## PE 17:1

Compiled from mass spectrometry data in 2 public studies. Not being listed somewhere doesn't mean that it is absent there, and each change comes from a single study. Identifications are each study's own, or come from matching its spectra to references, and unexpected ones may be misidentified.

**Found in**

sciatic nerve (Mus musculus)  2 studies
dorsal root ganglion (Mus musculus)  1 study
blood plasma (Mus musculus)  1 study

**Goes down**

dorsal root ganglia of male C57BL/6 mice; high-fat diet vs control diet, at 16 weeks: 1.6x (n=10)